# Proteome of Escherichia coli strain Ec1655 biofilms without biocide (rows 1–199 of 2393)

Biofilms of E. coli strain Ec1655 were grown for 72 h in tenfold-diluted tryptic soy broth, then kept a further 24 h at 20 °C in fresh medium without biocide. The cells were scraped off, washed and lysed whole. This is the untreated reference for a study of how biofilms adapt to the amine biocide TMN (N-(3-aminopropyl)-N-dodecylpropane-1,3-diamine), a cationic surfactant that attacks bacterial envelopes.

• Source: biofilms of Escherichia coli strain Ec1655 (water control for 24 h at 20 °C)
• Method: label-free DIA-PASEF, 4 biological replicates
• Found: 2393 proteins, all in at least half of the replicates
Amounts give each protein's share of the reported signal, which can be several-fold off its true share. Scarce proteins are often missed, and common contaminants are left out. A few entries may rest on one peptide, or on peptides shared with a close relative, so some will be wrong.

| gene | name | share (ppm) |
| --- | --- | --- |
| ompA | Outer membrane protein A | 15000 |
| cspA | Cold shock protein CspA | 15000 |
| rpsP | Small ribosomal subunit protein bS16 | 13000 |
| cspC | Cold shock-like protein CspC | 13000 |
| hupA | DNA-binding protein HU-alpha | 11000 |
| rplQ | Large ribosomal subunit protein bL17 | 11000 |
| rplL | Large ribosomal subunit protein bL12 | 11000 |
| aceA | Isocitrate lyase | 10000 |
| rplF | Large ribosomal subunit protein uL6 | 9700 |
| tufA/tufB | Elongation factor Tu 1 | 9000 |
| hns | DNA-binding protein H-NS | 7500 |
| osmY | Osmotically-inducible protein Y | 7300 |
| glpK | Glycerol kinase | 7200 |
| icd | Isocitrate dehydrogenase [NADP] | 6900 |
| cspE | Cold shock-like protein CspE | 6700 |
| rpmD | Large ribosomal subunit protein uL30 | 6600 |
| tnaA | Tryptophanase | 6400 |
| eno | Enolase | 6300 |
| rplA | Large ribosomal subunit protein uL1 | 6200 |
| rplC | Large ribosomal subunit protein uL3 | 6200 |
| mdh | Malate dehydrogenase | 6100 |
| rplY | Large ribosomal subunit protein bL25 | 5900 |
| rplX | Large ribosomal subunit protein uL24 | 5700 |
| gapA | Glyceraldehyde-3-phosphate dehydrogenase A | 5700 |
| rpsU | Small ribosomal subunit protein bS21 | 5500 |
| rpsI | Small ribosomal subunit protein uS9 | 5300 |
| ridA | 2-iminobutanoate/2-iminopropanoate deaminase | 5300 |
| rpsR | Small ribosomal subunit protein bS18 | 5200 |
| upp | Uracil phosphoribosyltransferase | 4900 |
| pflB | Formate acetyltransferase 1 | 4900 |
| pgk | Phosphoglycerate kinase | 4800 |
| rpsD | Small ribosomal subunit protein uS4 | 4800 |
| adk | Adenylate kinase | 4600 |
| rplN | Large ribosomal subunit protein uL14 | 4400 |
| rpsT | Small ribosomal subunit protein bS20 | 4300 |
| rpsE | Small ribosomal subunit protein uS5 | 4200 |
| rplE | Large ribosomal subunit protein uL5 | 4100 |
| oppA | Periplasmic oligopeptide-binding protein OppA | 3900 |
| gpmA | 2,3-bisphosphoglycerate-dependent phosphoglycerate mutase | 3900 |
| pyrI | Aspartate carbamoyltransferase regulatory chain | 3800 |
| rpsJ | Small ribosomal subunit protein uS10 | 3800 |
| sra | Stationary-phase-induced ribosome-associated protein | 3800 |
| dppA | Dipeptide-binding protein | 3800 |
| rplI | Large ribosomal subunit protein bL9 | 3800 |
| groEL | Chaperonin GroEL | 3700 |
| purA | Adenylosuccinate synthetase | 3700 |
| gadA | Glutamate decarboxylase alpha | 3600 |
| glpD | Aerobic glycerol-3-phosphate dehydrogenase | 3600 |
| rpsB | Small ribosomal subunit protein uS2 | 3500 |
| ppa | Inorganic pyrophosphatase | 3500 |
| frr | Ribosome-recycling factor | 3500 |
| rplM | Large ribosomal subunit protein uL13 | 3500 |
| rplU | Large ribosomal subunit protein bL21 | 3500 |
| atpD | ATP synthase subunit beta | 3400 |
| tig | Trigger factor | 3400 |
| rplB | Large ribosomal subunit protein uL2 | 3400 |
| rpsG | Small ribosomal subunit protein uS7 | 3400 |
| rpsA | Small ribosomal subunit protein bS1 | 3300 |
| rplK | Large ribosomal subunit protein uL11 | 3200 |
| yahO | Uncharacterized protein YahO | 3200 |
| rplJ | Large ribosomal subunit protein uL10 | 3200 |
| tsf | Elongation factor Ts | 3200 |
| adhE | Bifunctional aldehyde-alcohol dehydrogenase AdhE | 3100 |
| dnaK | Chaperone protein DnaK | 3100 |
| atpA | ATP synthase subunit alpha | 3100 |
| rpsK | Small ribosomal subunit protein uS11 | 3100 |
| rpsF | Small ribosomal subunit protein bS6 | 3000 |
| pykF | Pyruvate kinase I | 3000 |
| fliC | Flagellin | 3000 |
| talB | Transaldolase B | 3000 |
| sucC | Succinate--CoA ligase [ADP-forming] subunit beta | 3000 |
| yjbJ | UPF0337 protein YjbJ | 3000 |
| pyrB | Aspartate carbamoyltransferase catalytic subunit | 2900 |
| aceE | Pyruvate dehydrogenase E1 component | 2900 |
| rpsH | Small ribosomal subunit protein uS8 | 2900 |
| ihfB | Integration host factor subunit beta | 2800 |
| aspA | Aspartate ammonia-lyase | 2800 |
| ihfA | Integration host factor subunit alpha | 2800 |
| rpoB | DNA-directed RNA polymerase subunit beta | 2700 |
| kbp | Potassium binding protein Kbp | 2700 |
| glyA | Serine hydroxymethyltransferase | 2700 |
| carA | Carbamoyl phosphate synthase small chain | 2700 |
| carB | Carbamoyl phosphate synthase large chain | 2700 |
| efp | Elongation factor P | 2600 |
| rbsB | Ribose import binding protein RbsB | 2600 |
| gadC | Glutamate/gamma-aminobutyrate antiporter | 2600 |
| pnp | Polyribonucleotide nucleotidyltransferase | 2600 |
| rplD | Large ribosomal subunit protein uL4 | 2600 |
| aceB | Malate synthase A | 2600 |
| sodA | Superoxide dismutase [Mn] | 2500 |
| ahpC | Alkyl hydroperoxide reductase C | 2500 |
| rplO | Large ribosomal subunit protein uL15 | 2500 |
| fbaA | Fructose-bisphosphate aldolase class 2 | 2500 |
| gnd | 6-phosphogluconate dehydrogenase, decarboxylating | 2500 |
| rpmB | Large ribosomal subunit protein bL28 | 2400 |
| rpsL | Small ribosomal subunit protein uS12 | 2400 |
| acnB | Aconitate hydratase B | 2400 |
| elaB | Protein ElaB | 2400 |
| galU | UTP--glucose-1-phosphate uridylyltransferase | 2300 |
| trxA | Thioredoxin 1 | 2300 |
| rpsC | Small ribosomal subunit protein uS3 | 2300 |
| crr | PTS system glucose-specific EIIA component | 2300 |
| pckA | Phosphoenolpyruvate carboxykinase (ATP) | 2300 |
| yajC | Sec translocon accessory complex subunit YajC | 2300 |
| tpx | Thiol peroxidase | 2200 |
| rplV | Large ribosomal subunit protein uL22 | 2200 |
| pepD | Cytosol non-specific dipeptidase | 2200 |
| yqjD | Uncharacterized protein YqjD | 2200 |
| fusA | Elongation factor G | 2100 |
| skp | Chaperone protein Skp | 2100 |
| ompX | Outer membrane protein X | 2100 |
| rpsM | Small ribosomal subunit protein uS13 | 2100 |
| cspB | Cold shock-like protein CspB | 2100 |
| cydA | Cytochrome bd-I ubiquinol oxidase subunit 1 | 2100 |
| rplS | Large ribosomal subunit protein bL19 | 2100 |
| pyrC | Dihydroorotase | 2000 |
| ompF | Outer membrane porin F | 2000 |
| rpsN | Small ribosomal subunit protein uS14 | 2000 |
| yaeH | UPF0325 protein YaeH | 2000 |
| aceF | Dihydrolipoyllysine-residue acetyltransferase component of pyruvate dehydrogenase complex | 2000 |
| gatY | D-tagatose-1,6-bisphosphate aldolase subunit GatY | 2000 |
| ycaC | Probable hydrolase YcaC | 2000 |
| rpoC | DNA-directed RNA polymerase subunit beta' | 2000 |
| mglB | D-galactose/methyl-galactoside binding periplasmic protein MglB | 1900 |
| ompW | Outer membrane protein W | 1900 |
| lrp | Leucine-responsive regulatory protein | 1900 |
| fklB | FKBP-type 22 kDa peptidyl-prolyl cis-trans isomerase | 1900 |
| dps | DNA protection during starvation protein | 1900 |
| fabA | 3-hydroxydecanoyl-[acyl-carrier-protein] dehydratase | 1800 |
| rpmF | Large ribosomal subunit protein bL32 | 1800 |
| aldA | Lactaldehyde dehydrogenase | 1800 |
| tpiA | Triosephosphate isomerase | 1800 |
| crl | Sigma factor-binding protein Crl | 1800 |
| sucD | Succinate--CoA ligase [ADP-forming] subunit alpha | 1800 |
| gltA | Citrate synthase | 1700 |
| bipA | Large ribosomal subunit assembly factor BipA | 1700 |
| gatA | PTS system galactitol-specific EIIA component | 1700 |
| mtlA | PTS system mannitol-specific EIICBA component | 1700 |
| rho | Transcription termination factor Rho | 1700 |
| thrS | Threonine--tRNA ligase | 1700 |
| rpmG | Large ribosomal subunit protein bL33 | 1600 |
| ppc | Phosphoenolpyruvate carboxylase | 1600 |
| yajQ | Nucleotide-binding protein YajQ | 1600 |
| rpmA | Large ribosomal subunit protein bL27 | 1600 |
| fkpA | FKBP-type peptidyl-prolyl cis-trans isomerase FkpA | 1600 |
| ptsI | Phosphoenolpyruvate-protein phosphotransferase | 1600 |
| deaD | ATP-dependent RNA helicase DeaD | 1600 |
| arcA | Aerobic respiration control protein ArcA | 1600 |
| purC | Phosphoribosylaminoimidazole-succinocarboxamide synthase | 1500 |
| pta | Phosphate acetyltransferase | 1500 |
| pfkA | ATP-dependent 6-phosphofructokinase isozyme 1 | 1500 |
| ybgS | Uncharacterized protein YbgS | 1500 |
| asnS | Asparagine--tRNA ligase | 1500 |
| argT | Lysine/arginine/ornithine-binding periplasmic protein | 1500 |
| sucB | Dihydrolipoyllysine-residue succinyltransferase component of 2-oxoglutarate dehydrogenase complex | 1500 |
| tcyJ | L-cystine-binding protein TcyJ | 1500 |
| malE | Maltose/maltodextrin-binding periplasmic protein | 1500 |
| lpp | Major outer membrane lipoprotein Lpp | 1500 |
| glnH | Glutamine-binding periplasmic protein | 1500 |
| accB | Biotin carboxyl carrier protein of acetyl-CoA carboxylase | 1500 |
| btuE | Thioredoxin/glutathione peroxidase BtuE | 1400 |
| cysK | Cysteine synthase A | 1400 |
| sdhA | Succinate dehydrogenase flavoprotein subunit | 1400 |
| guaB | Inosine-5'-monophosphate dehydrogenase | 1400 |
| fabI | Enoyl-[acyl-carrier-protein] reductase [NADH] FabI | 1400 |
| ompC | Outer membrane porin C | 1400 |
| yfcZ | UPF0381 protein YfcZ | 1400 |
| acs | Acetyl-coenzyme A synthetase | 1400 |
| acpP | Acyl carrier protein | 1300 |
| rraB | Regulator of ribonuclease activity B | 1300 |
| pykA | Pyruvate kinase II | 1300 |
| yccU | Uncharacterized protein YccU | 1300 |
| nusG | Transcription termination/antitermination protein NusG | 1300 |
| fruB | Multiphosphoryl transfer protein | 1300 |
| grxC | Glutaredoxin 3 | 1300 |
| tktA | Transketolase 1 | 1300 |
| rpsO | Small ribosomal subunit protein uS15 | 1300 |
| infB | Translation initiation factor IF-2 | 1300 |
| hslU | ATP-dependent protease ATPase subunit HslU | 1300 |
| gmhA | Phosphoheptose isomerase | 1200 |
| lysS | Lysine--tRNA ligase | 1200 |
| wrbA | NAD(P)H dehydrogenase (quinone) | 1200 |
| gstB | Glutathione S-transferase GstB | 1200 |
| rraA | Regulator of ribonuclease activity A | 1200 |
| atpG | ATP synthase gamma chain | 1200 |
| osmC | Peroxiredoxin OsmC | 1200 |
| lpxA | Acyl-[acyl-carrier-protein]--UDP-N-acetylglucosamine O-acyltransferase | 1200 |
| kdsA | 2-dehydro-3-deoxyphosphooctonate aldolase | 1200 |
| ndk | Nucleoside diphosphate kinase | 1200 |
| gpt | Xanthine-guanine phosphoribosyltransferase | 1200 |
| gpmI | 2,3-bisphosphoglycerate-independent phosphoglycerate mutase | 1200 |
| hldD | ADP-L-glycero-D-manno-heptose-6-epimerase | 1200 |
| serA | D-3-phosphoglycerate dehydrogenase | 1200 |
| yhbY | RNA-binding protein YhbY | 1100 |
| lon | Lon protease | 1100 |
| fldA | Flavodoxin 1 | 1100 |
| aspC | Aspartate aminotransferase | 1100 |
| ydcS | Bifunctional polyhydroxybutyrate synthase / ABC transporter periplasmic binding protein | 1100 |
| yeaG | Serine/threonine kinase YeaG | 1100 |

Ribosomal proteins, elongation factor Tu, glycolytic enzymes and the outer membrane protein OmpA dominate, as expected for whole E. coli cells. The cold shock proteins CspA, CspC and CspE rank high, consistent with growth at 20 °C. Isocitrate lyase (aceA) and glycerol kinase (glpK) are also among the most abundant, pointing to glyoxylate-shunt and glycerol use in this strain.